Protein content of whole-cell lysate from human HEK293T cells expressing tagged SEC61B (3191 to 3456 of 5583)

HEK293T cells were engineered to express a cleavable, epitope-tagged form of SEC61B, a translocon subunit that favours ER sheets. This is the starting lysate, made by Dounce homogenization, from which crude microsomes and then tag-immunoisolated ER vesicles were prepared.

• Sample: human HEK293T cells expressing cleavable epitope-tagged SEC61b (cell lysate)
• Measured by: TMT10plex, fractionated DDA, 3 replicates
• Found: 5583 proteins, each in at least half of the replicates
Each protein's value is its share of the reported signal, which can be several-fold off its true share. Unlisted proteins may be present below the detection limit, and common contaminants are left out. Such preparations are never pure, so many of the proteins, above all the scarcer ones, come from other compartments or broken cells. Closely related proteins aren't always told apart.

Rank	Gene name	Accession	Description	Abundance (ppm)	Known location
3191	FNBP1L	Q5T0N5	Formin-binding protein 1-like	31	cytoplasm and cytoskeleton
3192	WWP1	Q9H0M0	NEDD4-like E3 ubiquitin-protein ligase WWP1	31	cytoplasm and cell membrane
3193	RAPGEF6	Q8TEU7	Rap guanine nucleotide exchange factor 6	31	cytoplasm and cell membrane
3194	TRIM44	Q96DX7	Tripartite motif-containing protein 44	31	
3195	HELB	Q8NG08	DNA helicase B	31	nucleus and cytoplasm
3196	SDC4	P31431	Syndecan-4	31	membrane and secreted
3197	EIF3M	Q7L2H7	Eukaryotic translation initiation factor 3 subunit M	31	cytoplasm
3198	PRKG1	Q13976	cGMP-dependent protein kinase 1	31	cytoplasm
3199	RMDN1	Q96DB5	Regulator of microtubule dynamics protein 1	31	cytoplasm and cytoskeleton
3200	ALKBH5	Q6P6C2	RNA demethylase ALKBH5	31	nucleus
3201	HEBP2	Q9Y5Z4	Heme-binding protein 2	31	cytoplasm and mitochondrion
3202	BCL2L13	Q9BXK5	Bcl-2-like protein 13	31	mitochondrion and nucleus
3203	TACC1	O75410	Transforming acidic coiled-coil-containing protein 1	31	cytoplasm and nucleus
3204	ZNF503	Q96F45	Zinc finger protein 503	31	nucleus
3205	IMPA2	O14732	Inositol monophosphatase 2	31	cytoplasm
3206	RAF1	P04049	RAF proto-oncogene serine/threonine-protein kinase	31	cytoplasm and cell membrane
3207	RCOR1	Q9UKL0	REST corepressor 1	31	nucleus
3208	TMEM106B	Q9NUM4	Transmembrane protein 106B	31	late endosome membrane and lysosome
3209	RFC3	P40938	Replication factor C subunit 3	31	nucleus
3210	PRPF4	O43172	U4/U6 small nuclear ribonucleoprotein Prp4	31	nucleus
3211	CASP8AP2	Q9UKL3	CASP8-associated protein 2	31	cytoplasm and nucleus
3212	SIPA1	Q96FS4	Signal-induced proliferation-associated protein 1	31	nucleus and cytoplasm
3213	HSPA13	P48723	Heat shock 70 kDa protein 13	31	microsome and endoplasmic reticulum
3214	COPS8	Q99627	COP9 signalosome complex subunit 8	31	cytoplasm and nucleus
3215	DNASE2	O00115	Deoxyribonuclease-2-alpha	31	lysosome
3216	AMFR	Q9UKV5	E3 ubiquitin-protein ligase AMFR	31	endoplasmic reticulum
3217	MRPS18B	Q9Y676	Small ribosomal subunit protein mS40	30	mitochondrion
3218	MKRN2	Q9H000	E3 ubiquitin-protein ligase makorin-2	30	cytoplasm and nucleus
3219	ABCF3	Q9NUQ8	ATP-binding cassette sub-family F member 3	30	
3220	COX7C	P15954	Cytochrome c oxidase subunit 7C, mitochondrial	30	mitochondrion
3221	MAK16	Q9BXY0	Protein MAK16 homolog	30	nucleus and nucleolus
3222	PANK2	Q9BZ23	Pantothenate kinase 2, mitochondrial	30	mitochondrion and nucleus
3223	RAB4B	P61018	Ras-related protein Rab-4B	30	cell membrane and early endosome membrane
3224	LLPH	Q9BRT6	Protein LLP homolog	30	nucleus and nucleolus
3225	PHF14	O94880	PHD finger protein 14	30	nucleus and chromosome
3226	CABIN1	Q9Y6J0	Calcineurin-binding protein cabin-1	30	nucleus
3227	DSC2	Q02487	Desmocollin-2	30	cell membrane and cell junction
3228	ENO2	P09104	Gamma-enolase	30	cytoplasm and cell membrane
3229	LAMA1	P25391	Laminin subunit alpha-1	30	secreted and extracellular space
3230	GOLIM4	O00461	Golgi integral membrane protein 4	30	Golgi and endosome membrane
3231	STRN4	Q9NRL3	Striatin-4	30	cytoplasm
3232	REL	Q04864	Proto-oncogene c-Rel	30	nucleus
3233	SENP3	Q9H4L4	Sentrin-specific protease 3	30	nucleus and nucleolus
3234	ARHGAP18	Q8N392	Rho GTPase-activating protein 18	30	cytoplasm
3235	XPC	Q01831	DNA repair protein complementing XP-C cells	30	nucleus and chromosome
3236	PPIP5K2	O43314	Inositol hexakisphosphate and diphosphoinositol-pentakisphosphate kinase 2	30	cytoplasm and cytosol
3237	MRPL16	Q9NX20	Large ribosomal subunit protein uL16m	30	mitochondrion
3238	MTIF2	P46199	Translation initiation factor IF-2, mitochondrial	30	mitochondrion
3239	RACGAP1	Q9H0H5	Rac GTPase-activating protein 1	30	nucleus and cytoplasm
3240	AAAS	Q9NRG9	Aladin	30	nucleus and nuclear pore complex
3241	RRM2	P31350	Ribonucleoside-diphosphate reductase subunit M2	30	cytoplasm and nucleus
3242	TNRC18	O15417	Trinucleotide repeat-containing gene 18 protein	30	
3243	MOSPD1	Q9UJG1	Motile sperm domain-containing protein 1	30	endoplasmic reticulum and Golgi
3244	NCEH1	Q6PIU2	Neutral cholesterol ester hydrolase 1	30	cell membrane and microsome
3245	POLE3	Q9NRF9	DNA polymerase epsilon subunit 3	30	nucleus
3246	ADA	P00813	Adenosine deaminase	30	cell membrane and cell junction
3247	ORC3	Q9UBD5	Origin recognition complex subunit 3	30	nucleus and chromosome
3248	DAZAP1	Q96EP5	DAZ-associated protein 1	30	cytoplasm and nucleus
3249	TMEM192	Q8IY95	Transmembrane protein 192	30	lysosome and late endosome
3250	TK1	P04183	Thymidine kinase, cytosolic	30	cytoplasm
3251	SEPTIN5	Q99719	Septin-5	30	cytoplasm and cytoskeleton
3252	SDF2L1	Q9HCN8	Stromal cell-derived factor 2-like protein 1	30	endoplasmic reticulum
3253	ECHDC1	Q9NTX5	Ethylmalonyl-CoA decarboxylase	30	cytoplasm and cytosol
3254	TOPBP1	Q92547	DNA topoisomerase 2-binding protein 1	30	nucleus and chromosome
3255	UBE2K	P61086	Ubiquitin-conjugating enzyme E2 K	30	cytoplasm
3256	ACP2	P11117	Lysosomal acid phosphatase	30	lysosome
3257	TMED3	Q9Y3Q3	Transmembrane emp24 domain-containing protein 3	30	endoplasmic reticulum and Golgi
3258	RAB43	Q86YS6	Ras-related protein Rab-43	30	cytoplasmic vesicle and phagosome
3259	TSPAN3	O60637	Tetraspanin-3	30	membrane
3260	CAST	P20810	Calpastatin	30	
3261	CD47	Q08722	Leukocyte surface antigen CD47	30	cell membrane
3262	SEC31A	O94979	Protein transport protein Sec31A	30	cytoplasm and cytoplasmic vesicle
3263	CRABP2	P29373	Cellular retinoic acid-binding protein 2	30	cytoplasm and endoplasmic reticulum
3264	PPP1R13B	Q96KQ4	Apoptosis-stimulating of p53 protein 1	30	cytoplasm and nucleus
3265	GUSB	P08236	Beta-glucuronidase	30	lysosome
3266	SKIC8	Q9GZS3	Superkiller complex protein 8	30	nucleus and cytoplasm
3267	UBIAD1	Q9Y5Z9	UbiA prenyltransferase domain-containing protein 1	30	endoplasmic reticulum and Golgi
3268	ATP7B	P35670	Copper-transporting ATPase 2	30	Golgi and late endosome
3269	KAT6B	Q8WYB5	Histone acetyltransferase KAT6B	30	nucleus
3270	PTMS	P20962	Parathymosin	30	
3271	SPRYD4	Q8WW59	SPRY domain-containing protein 4	30	
3272	PDE3B	Q13370	cGMP-inhibited 3',5'-cyclic phosphodiesterase 3B	29	membrane
3273	PRKAR2B	P31323	cAMP-dependent protein kinase type II-beta regulatory subunit	29	cytoplasm and cell membrane
3274	ATG9A	Q7Z3C6	Autophagy-related protein 9A	29	preautophagosomal structure membrane and cytoplasmic vesicle
3275	HPF1	Q9NWY4	Histone PARylation factor 1	29	chromosome and nucleus
3276	MRPS26	Q9BYN8	Small ribosomal subunit protein mS26	29	mitochondrion
3277	TIAL1	Q01085	Nucleolysin TIAR	29	nucleus and cytoplasm
3278	FMNL2	Q96PY5	Formin-like protein 2	29	cytoplasm
3279	NMD3	Q96D46	60S ribosomal export protein NMD3	29	cytoplasm and nucleus
3280	CSNK1D	P48730	Casein kinase I isoform delta	29	cytoplasm and nucleus
3281	VAT1	Q99536	Synaptic vesicle membrane protein VAT-1 homolog	29	cytoplasm and mitochondrion
3282	MRFAP1	Q9Y605	MORF4 family-associated protein 1	29	nucleus and cytoplasm
3283	PSME3IP1	Q9GZU8	PSME3-interacting protein	29	nucleus
3284	ZFYVE16	Q7Z3T8	Zinc finger FYVE domain-containing protein 16	29	cytoplasm and early endosome membrane
3285	NCAM1	P13591	Neural cell adhesion molecule 1	29	cell membrane and secreted
3286	BBS2	Q9BXC9	BBSome complex member BBS2	29	cell projection and cilium membrane
3287	CSRP2	Q16527	Cysteine and glycine-rich protein 2	29	nucleus
3288	ADRM1	Q16186	Proteasomal ubiquitin receptor ADRM1	29	cytoplasm and nucleus
3289	COX7A2	P14406	Cytochrome c oxidase subunit 7A2, mitochondrial	29	mitochondrion
3290	ARL2	P36404	ADP-ribosylation factor-like protein 2	29	mitochondrion and cytoplasm
3291	TNIK	Q9UKE5	TRAF2 and NCK-interacting protein kinase	29	nucleus and cytoplasm
3292	TOP3B	O95985	DNA topoisomerase 3-beta-1	29	
3293	NT5DC2	Q9H857	5'-nucleotidase domain-containing protein 2	29	cytoplasm
3294	IWS1	Q96ST2	Protein IWS1 homolog	29	nucleus
3295	CNNM4	Q6P4Q7	Metal transporter CNNM4	29	cell membrane
3296	NEDD4	P46934	E3 ubiquitin-protein ligase NEDD4	29	cytoplasm and nucleus
3297	VASP	P50552	Vasodilator-stimulated phosphoprotein	29	cytoplasm and cytoskeleton
3298	MAN1A1	P33908	Mannosyl-oligosaccharide 1,2-alpha-mannosidase IA	29	Golgi
3299	PGP	A6NDG6	Glycerol-3-phosphate phosphatase	29	
3300	GINS3	Q9BRX5	DNA replication complex GINS protein PSF3	29	nucleus and chromosome
3301	SYNGR1	O43759	Synaptogyrin-1	29	cytoplasmic vesicle and secretory vesicle
3302	NCKIPSD	Q9NZQ3	NCK-interacting protein with SH3 domain	29	nucleus
3303	PREB	Q9HCU5	Guanine nucleotide-exchange factor SEC12	29	endoplasmic reticulum and nucleus
3304	NDUFAF1	Q9Y375	Complex I intermediate-associated protein 30, mitochondrial	29	mitochondrion
3305	IQGAP2	Q13576	Ras GTPase-activating-like protein IQGAP2	29	
3306	EPN2	O95208	Epsin-2	29	cytoplasm and cytoplasmic vesicle
3307	TRIM2	Q9C040	Tripartite motif-containing protein 2	29	cytoplasm
3308	PIK3R2	O00459	Phosphatidylinositol 3-kinase regulatory subunit beta	29	
3309	KMT2C	Q8NEZ4	Histone-lysine N-methyltransferase 2C	29	nucleus
3310	NDE1	Q9NXR1	Nuclear distribution protein nudE homolog 1	29	cytoplasm and cytoskeleton
3311	WDR81	Q562E7	WD repeat-containing protein 81	29	early endosome membrane and late endosome membrane
3312	ASCC1	Q8N9N2	Activating signal cointegrator 1 complex subunit 1	29	nucleus
3313	CELSR1	Q9NYQ6	Cadherin EGF LAG seven-pass G-type receptor 1	29	cell membrane
3314	HLA-A	P04439	HLA class I histocompatibility antigen, A alpha chain	29	cell membrane and endoplasmic reticulum
3315	EXOSC6	Q5RKV6	Exosome complex component MTR3	29	cytoplasm and nucleus
3316	CCNDBP1	O95273	Cyclin-D1-binding protein 1	29	cytoplasm and nucleus
3317	COLEC12	Q5KU26	Collectin-12	29	membrane
3318	IFNGR1	P15260	Interferon gamma receptor 1	29	cell membrane
3319	DNAJB14	Q8TBM8	DnaJ homolog subfamily B member 14	29	endoplasmic reticulum and nucleus
3320	RRAS2	P62070	Ras-related protein R-Ras2	29	cell membrane and Golgi
3321	CHD9	Q3L8U1	Chromodomain-helicase-DNA-binding protein 9	28	cytoplasm and nucleus
3322	GON4L	Q3T8J9	GON-4-like protein	28	nucleus
3323	VPS36	Q86VN1	Vacuolar protein-sorting-associated protein 36	28	cytoplasm and endosome
3324	EVI5	O60447	Ecotropic viral integration site 5 protein homolog	28	nucleus and cytoplasm
3325	TENM3	Q9P273	Teneurin-3	28	cell membrane and cell projection
3326	BABAM2	Q9NXR7	BRISC and BRCA1-A complex member 2	28	cytoplasm and nucleus
3327	PTRH2	Q9Y3E5	Peptidyl-tRNA hydrolase 2, mitochondrial	28	mitochondrion
3328	COLGALT2	Q8IYK4	Procollagen galactosyltransferase 2	28	endoplasmic reticulum
3329	B3GLCT	Q6Y288	Beta-1,3-glucosyltransferase	28	endoplasmic reticulum
3330	SUZ12	Q15022	Polycomb protein SUZ12	28	nucleus
3331	WLS	Q5T9L3	Protein wntless homolog	28	Golgi and cytoplasmic vesicle membrane
3332	ERMP1	Q7Z2K6	Endoplasmic reticulum metallopeptidase 1	28	endoplasmic reticulum
3333	GHITM	Q9H3K2	Growth hormone-inducible transmembrane protein	28	mitochondrion
3334	SDK2	Q58EX2	Protein sidekick-2	28	cell membrane and synapse
3335	CCNYL1	Q8N7R7	Cyclin-Y-like protein 1	28	cell membrane
3336	NHERF1	O14745	Na(+)/H(+) exchange regulatory cofactor NHE-RF1	28	cytoplasm and apical cell membrane
3337	TIPIN	Q9BVW5	TIMELESS-interacting protein	28	cytoplasm and nucleus
3338	ARG2	P78540	Arginase-2, mitochondrial	28	mitochondrion
3339	TTC5	Q8N0Z6	Tetratricopeptide repeat protein 5	28	nucleus and cytoplasm
3340	ATG101	Q9BSB4	Autophagy-related protein 101	28	cytoplasm and preautophagosomal structure
3341	MARCHF7	Q9H992	E3 ubiquitin-protein ligase MARCHF7	28	cytoplasm
3342	GCAT	O75600	2-amino-3-ketobutyrate coenzyme A ligase, mitochondrial	28	mitochondrion and nucleus
3343	MAVS	Q7Z434	Mitochondrial antiviral-signaling protein	28	mitochondrion and peroxisome
3344	BMI1	P35226	Polycomb complex protein BMI-1	28	nucleus and cytoplasm
3345	HMG20A	Q9NP66	High mobility group protein 20A	28	nucleus
3346	ATF7	P17544	Cyclic AMP-dependent transcription factor ATF-7	28	nucleus and nucleoplasm
3347	SNAP29	O95721	Synaptosomal-associated protein 29	28	cytoplasm and Golgi
3348	TOE1	Q96GM8	Target of EGR1 protein 1	28	nucleus and nucleolus
3349	KLHL11	Q9NVR0	Kelch-like protein 11	28	
3350	ERGIC1	Q969X5	Endoplasmic reticulum-Golgi intermediate compartment protein 1	28	endoplasmic reticulum and Golgi
3351	CCNK	O75909	Cyclin-K	28	nucleus
3352	HEBP1	Q9NRV9	Heme-binding protein 1	28	cytoplasm
3353	VPS4A	Q9UN37	Vacuolar protein sorting-associated protein 4A	28	late endosome membrane and midbody
3354	SNX12	Q9UMY4	Sorting nexin-12	28	membrane
3355	REEP6	Q96HR9	Receptor expression-enhancing protein 6	28	endoplasmic reticulum and cytoplasmic vesicle
3356	SRGAP2	O75044	SLIT-ROBO Rho GTPase-activating protein 2	28	cell membrane and cell projection
3357	CES2	O00748	Cocaine esterase	28	endoplasmic reticulum
3358	FERMT2	Q96AC1	Fermitin family homolog 2	28	cytoplasm and cell cortex
3359	PAFAH1B3	Q15102	Platelet-activating factor acetylhydrolase IB subunit alpha1	28	cytoplasm
3360	GOLM2	Q6P4E1	Protein GOLM2	28	membrane
3361	MEPCE	Q7L2J0	7SK snRNA methylphosphate capping enzyme	28	nucleus
3362	AAMP	Q13685	Angio-associated migratory cell protein	28	cell membrane and cytoplasm
3363	SDCBP	O00560	Syntenin-1	28	cell junction and focal adhesion
3364	HINT2	Q9BX68	Adenosine 5'-monophosphoramidase HINT2	28	mitochondrion
3365	NFRKB	Q6P4R8	Nuclear factor related to kappa-B-binding protein	28	nucleus
3366	LCMT2	O60294	tRNA wybutosine-synthesizing protein 4	28	
3367	ARHGDIA	P52565	Rho GDP-dissociation inhibitor 1	28	cytoplasm
3368	STAT3	P40763	Signal transducer and activator of transcription 3	28	cytoplasm and nucleus
3369	LIN54	Q6MZP7	Protein lin-54 homolog	28	nucleus
3370	MIS12	Q9H081	Protein MIS12 homolog	28	chromosome and centromere
3371	PLXNB2	O15031	Plexin-B2	28	cell membrane
3372	PARL	Q9H300	Presenilin-associated rhomboid-like protein, mitochondrial	28	mitochondrion and nucleus
3373	DPH2	Q9BQC3	2-(3-amino-3-carboxypropyl)histidine synthase subunit 2	28	
3374	ALG5	Q9Y673	Dolichyl-phosphate beta-glucosyltransferase	27	endoplasmic reticulum
3375	CHDH	Q8NE62	Choline dehydrogenase, mitochondrial	27	mitochondrion
3376	CEMIP2	Q9UHN6	Cell surface hyaluronidase CEMIP2	27	cell membrane
3377	TRMT61A	Q96FX7	tRNA (adenine(58)-N(1))-methyltransferase catalytic subunit TRMT61A	27	nucleus
3378	RRM2B	Q7LG56	Ribonucleoside-diphosphate reductase subunit M2 B	27	cytoplasm and nucleus
3379	ADPGK	Q9BRR6	ADP-dependent glucokinase	27	secreted
3380	KBTBD7	Q8WVZ9	Kelch repeat and BTB domain-containing protein 7	27	cytoplasm and nucleus
3381	ACTR10	Q9NZ32	Actin-related protein 10	27	cytoplasm and cytoskeleton
3382	MRPL21	Q7Z2W9	Large ribosomal subunit protein bL21m	27	mitochondrion
3383	TAX1BP1	Q86VP1	Tax1-binding protein 1	27	cytoplasm and mitochondrion
3384	MORC3	Q14149	MORC family CW-type zinc finger protein 3	27	nucleus and nucleoplasm
3385	PSME2	Q9UL46	Proteasome activator complex subunit 2	27	
3386	RAP2C	Q9Y3L5	Ras-related protein Rap-2c	27	cytoplasm and recycling endosome membrane
3387	CACHD1	Q5VU97	VWFA and cache domain-containing protein 1	27	membrane
3388	HIF1AN	Q9NWT6	Hypoxia-inducible factor 1-alpha inhibitor	27	nucleus and cytoplasm
3389	AFG2B	Q9BVQ7	ATPase family gene 2 protein homolog B	27	cytoplasm and cytoskeleton
3390	ERCC4	Q92889	DNA repair endonuclease XPF	27	nucleus and chromosome
3391	SIN3B	O75182	Paired amphipathic helix protein Sin3b	27	nucleus
3392	SLC33A1	O00400	Acetyl-coenzyme A transporter 1	27	endoplasmic reticulum
3393	FTSJ1	Q9UET6	tRNA (cytidine(32)/guanosine(34)-2'-O)-methyltransferase	27	cytoplasm and nucleus
3394	LONP2	Q86WA8	Lon protease homolog 2, peroxisomal	27	peroxisome
3395	ZHX2	Q9Y6X8	Zinc fingers and homeoboxes protein 2	27	nucleus
3396	CWF19L2	Q2TBE0	CWF19-like protein 2	27	
3397	UBQLN4	Q9NRR5	Ubiquilin-4	27	nucleus and cytoplasm
3398	PPP2R5D	Q14738	Serine/threonine-protein phosphatase 2A 56 kDa regulatory subunit delta isoform	27	cytoplasm and nucleus
3399	PDCD4	Q53EL6	Programmed cell death protein 4	27	nucleus and cytoplasm
3400	TCHP	Q9BT92	Trichoplein keratin filament-binding protein	27	cytoplasm and cytoskeleton
3401	USP33	Q8TEY7	Ubiquitin carboxyl-terminal hydrolase 33	27	cytoplasm and perinuclear region
3402	ZNF800	Q2TB10	Zinc finger protein 800	27	nucleus
3403	ABHD3	Q8WU67	Phospholipase ABHD3	27	membrane
3404	NUDT9	Q9BW91	ADP-ribose pyrophosphatase, mitochondrial	27	mitochondrion
3405	TBC1D24	Q9ULP9	TBC1 domain family member 24	27	cell membrane and cytoplasm
3406	IFT81	Q8WYA0	Intraflagellar transport protein 81 homolog	27	cell projection and cilium
3407	ATAD5	Q96QE3	ATPase family AAA domain-containing protein 5	27	nucleus
3408	UBLCP1	Q8WVY7	Ubiquitin-like domain-containing CTD phosphatase 1	27	nucleus
3409	CUL7	Q14999	Cullin-7	27	cytoplasm and cytoskeleton
3410	RNF138	Q8WVD3	E3 ubiquitin-protein ligase RNF138	27	chromosome
3411	AP1AR	Q63HQ0	AP-1 complex-associated regulatory protein	27	Golgi and late endosome
3412	ATP1B2	P14415	Sodium/potassium-transporting ATPase subunit beta-2	27	cell membrane
3413	UBXN1	Q04323	UBX domain-containing protein 1	27	cytoplasm
3414	SMNDC1	O75940	Survival of motor neuron-related-splicing factor 30	27	nucleus and cajal body
3415	EXOSC7	Q15024	Exosome complex component RRP42	27	nucleus and nucleolus
3416	IFT70A	Q86WT1	Intraflagellar transport protein 70A	27	cell projection and cilium
3417	LDAH	Q9H6V9	Lipid droplet-associated hydrolase	27	lipid droplet and endoplasmic reticulum
3418	FRG1	Q14331	Protein FRG1	27	nucleus and cajal body
3419	NDRG1	Q92597	Protein NDRG1	27	cytoplasm and cytosol
3420	MORC2	Q9Y6X9	ATPase MORC2	27	nucleus and cytoplasm
3421	LACTB2	Q53H82	Endoribonuclease LACTB2	27	mitochondrion
3422	LPCAT2	Q7L5N7	Lysophosphatidylcholine acyltransferase 2	27	endoplasmic reticulum and Golgi
3423	DAG1	Q14118	Dystroglycan 1	27	secreted and extracellular space
3424	MOXD1	Q6UVY6	DBH-like monooxygenase protein 1	26	endoplasmic reticulum
3425	PBXIP1	Q96AQ6	Pre-B-cell leukemia transcription factor-interacting protein 1	26	cytoplasm and cytoskeleton
3426	NEK1	Q96PY6	Serine/threonine-protein kinase Nek1	26	nucleus and cytoplasm
3427	PPP4R3B	Q5MIZ7	Serine/threonine-protein phosphatase 4 regulatory subunit 3B	26	cytoplasm and cytoskeleton
3428	POLR1D	P0DPB6	DNA-directed RNA polymerases I and III subunit RPAC2	26	nucleus and nucleolus
3429	DUS3L	Q96G46	tRNA-dihydrouridine(47) synthase [NAD(P)(+)]-like	26	
3430	PDCL	Q13371	Phosducin-like protein	26	cell projection and cilium
3431	UBE3C	Q15386	Ubiquitin-protein ligase E3C	26	
3432	YIF1A	O95070	Protein YIF1A	26	endoplasmic reticulum and Golgi
3433	ASAP1	Q9ULH1	Arf-GAP with SH3 domain, ANK repeat and PH domain-containing protein 1	26	cytoplasm and membrane
3434	TBC1D9B	Q66K14	TBC1 domain family member 9B	26	membrane
3435	ZNF561	Q8N587	Zinc finger protein 561	26	nucleus
3436	PPP1R8	Q12972	Nuclear inhibitor of protein phosphatase 1	26	nucleus and cytoplasm
3437	MRPL20	Q9BYC9	Large ribosomal subunit protein bL20m	26	mitochondrion
3438	LAYN	Q6UX15	Layilin	26	membrane
3439	RAC3	P60763	Ras-related C3 botulinum toxin substrate 3	26	cytoplasm and endomembrane system
3440	MTF2	Q9Y483	Metal-response element-binding transcription factor 2	26	nucleus
3441	ERCC3	P19447	General transcription and DNA repair factor IIH helicase/translocase subunit XPB	26	nucleus
3442	TIGAR	Q9NQ88	Fructose-2,6-bisphosphatase TIGAR	26	cytoplasm and nucleus
3443	BCOR	Q6W2J9	BCL-6 corepressor	26	nucleus
3444	FOXK1	P85037	Forkhead box protein K1	26	nucleus and cytoplasm
3445	C9orf78	Q9NZ63	Splicing factor C9orf78	26	nucleus and chromosome
3446	URI1	O94763	Unconventional prefoldin RPB5 interactor 1	26	nucleus and cytoplasm
3447	EEF1E1	O43324	Eukaryotic translation elongation factor 1 epsilon-1	26	cytoplasm and cytosol
3448	ALDH1L2	Q3SY69	Mitochondrial 10-formyltetrahydrofolate dehydrogenase	26	mitochondrion
3449	MAPK9	P45984	Mitogen-activated protein kinase 9	26	cytoplasm and nucleus
3450	VPS28	Q9UK41	Vacuolar protein sorting-associated protein 28 homolog	26	cell membrane and late endosome membrane
3451	PCIF1	Q9H4Z3	mRNA (2'-O-methyladenosine-N(6)-)-methyltransferase	26	nucleus
3452	C1orf52	Q8N6N3	UPF0690 protein C1orf52	26	
3453	TOR3A	Q9H497	Torsin-3A	26	cytoplasm and endoplasmic reticulum
3454	VPS26B	Q4G0F5	Vacuolar protein sorting-associated protein 26B	26	cytoplasm and membrane
3455	SLC25A10	Q9UBX3	Mitochondrial dicarboxylate carrier	26	mitochondrion
3456	GLYR1	Q49A26	Cytokine-like nuclear factor N-PAC	26	nucleus and chromosome